MRPL19 (mitochondrial ribosomal protein L19) in Sus scrofa

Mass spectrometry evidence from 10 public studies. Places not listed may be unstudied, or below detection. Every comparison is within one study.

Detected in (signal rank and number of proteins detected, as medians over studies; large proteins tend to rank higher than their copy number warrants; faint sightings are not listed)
* anterior pituitary cells; no. 1300 of 6400 (1 study)
* distal colon; no. 1600 of 3200 (1 study)
* right ventricle; no. 2200 of 5000 (1 study)
* proximal colon; no. 1800 of 3500 (1 study)
* left ventricle; no. 2200 of 5000 (1 study)
* pancreatic ductal organoids; no. 3000 of 8300 (1 study)
* kidney; no. 2100 of 3300 (1 study)
* ileum; no. 2100 of 3300 (1 study)
* left atrium; no. 2700 of 5200 (1 study)
* right atrium; no. 2800 of 5200 (1 study)
* pancreas; no. 3200 of 6500 (2 studies, 2400 to 4100)
* longissimus dorsi muscle; no. 3000 of 5100 (1 study)
* pituitary gland; no. 3900 of 6400 (1 study)

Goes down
* 240 days vs 60 days of age — backfat of Ningxiang barrow pigs — 1.3-fold (n=3)
* 6 months vs 0 months old, small-body Lijiang pigs — longissimus dorsi muscle of small-body Lijiang pigs — 2.1-fold (n=3)